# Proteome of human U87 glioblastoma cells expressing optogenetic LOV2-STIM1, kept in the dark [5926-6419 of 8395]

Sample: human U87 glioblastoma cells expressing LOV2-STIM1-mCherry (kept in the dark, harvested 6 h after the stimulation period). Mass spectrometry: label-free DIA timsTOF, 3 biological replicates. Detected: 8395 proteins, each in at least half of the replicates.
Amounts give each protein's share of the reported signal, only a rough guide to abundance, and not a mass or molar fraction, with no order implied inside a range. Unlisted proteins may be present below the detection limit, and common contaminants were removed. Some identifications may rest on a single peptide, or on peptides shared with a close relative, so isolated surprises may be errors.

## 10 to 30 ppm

• AAMDC
• ABCB6
• ABHD17B
• ABL1
• ABL2
• ACAD8
• ACOX2
• ACP6
• ACTR6
• ACYP2
• ADAM15
• ADAT1
• ADH7
• AFG1L
• AGAP1
• AGTRAP
• AHR
• AIM2
• ALG10
• AMACR
• AMBRA1
• AMZ2
• ANAPC16
• ANGEL2
• ANKRD13C
• ANKRD13D
• ANKRD34A
• ANKRD40
• ANXA8
• AP5M1
• APLP2
• APTX
• ARHGAP5
• ARHGEF12
• ARIH2
• ARL10
• ARL2BP
• ARL5A
• ARMC5
• ATF6
• ATF7
• ATP13A2
• ATRIP
• AUH
• AZI2
• B3GLCT
• B4GALT5
• BCL2L2
• BCL3
• BCL7A
• BCOR
• BIRC2
• BLOC1S2
• BOLA1
• BORCS6
• BRCA1
• BRMS1L
• BST1
• C12orf57
• C19orf53
• C1orf43
• C2orf49
• C4BPA
• CABIN1
• CACUL1
• CAMKK2
• CARMIL2
• CASKIN2
• CBLL1
• CCDC112
• CCDC170
• CCDC43
• CCDC59
• CCDC88A
• CCDC9
• CCDC90B
• CCDC92
• CCM2
• CCNDBP1
• CCPG1
• CD274
• CD40
• CD68
• CD99
• CDC37L1
• CDCA3
• CDCA5
• CDCA7L
• CDK13
• CDK17
• CDK6
• CDKN1A
• CDKN2AIPNL
• CDT1
• CENPE
• CEP350
• CEP97
• CERT1
• CFAP298
• CHIC2
• CHUK
• CLCN5
• CLCN6
• CLN8
• CLOCK
• CMTR2
• COBLL1
• COL12A1
• COQ10B
• COQ2
• COQ7
• COX18
• CPPED1
• CPT1C
• CRELD1
• CRTC1
• CRYL1
• CSF1
• CTDSPL
• CTF1
• CTIF
• CYB561D2
• CYBA
• DCP1B
• DENND4C
• DGKE
• DMXL2
• DPF3
• DPP8
• DPY19L3
• DPYD
• DSCC1
• DTX2
• DVL1
• EDEM1
• EHD3
• EI24
• EIF2AK3
• ELOVL1
• ELOVL7
• ENTPD4
• EPB41L1
• EPHB4
• ERICH1
• EZH2
• FADS3
• FAM234A
• FAM236D
• FAM8A1
• FAM98C
• FANCG
• FANCL
• FARP2
• FBRS
• FBXO11
• FBXO17
• FBXW11
• FEZ2
• FHIP2A
• FHL1
• FHL3
• FNBP1
• FOXO3
• FOXRED2
• FPR1
• FRMD8
• G6PC3
• GALNT4
• GBP1
• GCA
• GEN1
• GGNBP2
• GGPS1
• GIGYF1
• GINS1
• GLCCI1
• GLCE
• GNPTAB
• GORAB
• GORASP1
• GPATCH1
• GPN2
• GPR39
• GPRIN1
• GRB14
• GRID2
• HAUS6
• HAUS8
• HERC1
• HOMEZ
• HOXD8
• HSD17B8
• ICE2
• ID1
• IFNAR2
• IFT46
• IKBKE
• IL1B
• IMPA2
• INO80
• IRF2
• JADE2
• JMY
• JTB
• KANK1
• KANSL2
• KANSL3
• KAT8
• KATNBL1
• KCNJ11
• KCTD8
• KDELR3
• KDM1B
• KDM3A
• KDM4A
• KDM5C
• KIF18A
• KIFC3
• KLHL11
• KLHL12
• KLHL21
• KLHL7
• KLHL8
• KMT2A
• KMT2C
• KYAT1
• LAMB2
• LARP1B
• LEF1
• LIN52
• LMLN
• LRIG1
• LRP11
• LRRC1
• LRRC14
• MAGED1
• MALT1
• MAP2
• MARCHF7
• MARF1
• MAST4
• MCRS1
• MED26
• MED6
• MELTF
• MEN1
• METTL17
• METTL2A
• MICALL2
• MIS12
• MLLT6
• MMAA
• MND1
• MON1A
• MRM2
• MRPL54
• MT-CO1
• MT-ND2
• MTCL3
• MTFR1
• MTNAP1
• MTRR
• MXRA7
• MYPN
• MZT1
• NAA16
• NAA38
• NAAA
• NAT14
• NAV1
• NCBP2
• NCBP2AS2
• NCOA4
• NDUFAF5
• NDUFAF6
• NEK1
• NF1
• NFIB
• NHERF2
• NKIRAS2
• NLRX1
• NNMT
• NOA1
• NRIP3
• NSUN4
• NUP210L
• ODF2
• OPA3
• OSBPL2
• OSBPL5
• OSMR
• PACC1
• PARP12
• PARP16
• PASK
• PCDH7
• PCNX3
• PDGFRB
• PDLIM2
• PDLIM3
• PGGT1B
• PHF2
• PHF20L1
• PHKA2
• PIAS1
• PIAS2
• PIBF1
• PIK3CD
• PLEKHO1
• PNKD
• POLE2
• POLG2
• POLR3D
• POLR3G
• POMP
• PPCDC
• PPP1R11
• PPP2R2D
• PPP2R5A
• PPP3CC
• PRDM10
• PRELID1
• PRICKLE2
• PRKAB2
• PRKAR2B
• PRMT7
• PROSER3
• PRR11
• PRXL2B
• PSEN2
• PSMB10
• PSRC1
• PTMS
• PTPRJ
• PYROXD1
• RAB11FIP2
• RAB39B
• RAB4A
• RABEPK
• RABL2B
• RALBP1
• RBL1
• RBM47
• RBM6
• RC3H1
• RECQL5
• REEP6
• RELL1
• REPIN1
• RERE
• RFFL
• RGS10
• RHOBTB3
• RHOQ
• RLF
• RMND5A
• RNF11
• RNF121
• RNF123
• RNF138
• RNF31
• RNF34
• RNF41
• ROBO1
• RP9
• RREB1
• RRN3
• RSPRY1
• RSRC1
• SAC3D1
• SAMD4A
• SCAP
• SCOC
• SCYL3
• SDR39U1
• SELENOM
• SELENOO
• SELENOT
• SESTD1
• SETD2
• SFMBT1
• SGF29
• SH2D5
• SH3BP2
• SH3BP5
• SH3PXD2A
• SHFL
• SIGLEC15
• SIPA1L1
• SIRPA
• SKIC3
• SLBP
• SLC16A2
• SLC22A4
• SLC2A6
• SLC35B4
• SLC41A3
• SLC44A2
• SLC4A4
• SLC66A3
• SLITRK5
• SMARCD3
• SMURF2
• SMYD2
• SNX29
• SNX7
• SOWAHC
• SPATA20
• SPATA33
• SPINDOC
• SPP1
• SPRY2
• SPRYD3
• ST6GALNAC4
• STARD7
• STK38L
• STX1B
• SUPT7L
• TAF1B
• TANGO6
• TAPBPL
• TBC1D20
• TBC1D25
• TBC1D2B
• TBC1D7
• TCEAL9
• TCF12
• TENM3
• TGS1
• THTPA
• TIMD4
• TIMP3
• TLCD1
• TLK2
• TMCO4
• TMEM101
• TMEM167A
• TMEM186
• TMEM242
• TMEM273
• TMX4
• TNFRSF10D
• TOP3B
• TPD52
• TPGS1
• TPM2
• TPRG1L
• TPRN
• TRAPPC12
• TRAPPC8
• TRIM44
• TRMT2B
• TRPC4AP
• TRPM7
• TSEN54
• TTC28
• TTC7B
• TTF2
• TWSG1
• TYSND1
• UBL3
• UBXN8
• UCK1
• ULBP3
• UQCC5
• USP1
• USP16
• USP22
• USP33
• USP9Y
• UVRAG
• UVSSA
• VGF
• VSNL1
• WDFY3
• WDR45B
• WDR73
• WWOX
• ZBTB4
• ZC3H8
• ZDHHC17
• ZDHHC18
• ZDHHC7
• ZEB1
• ZFYVE26
• ZFYVE27
• ZIC2
• ZNF106
• ZNF143
• ZNF280C
• ZNF316
• ZNF768
• ZNF791
• ZNRF2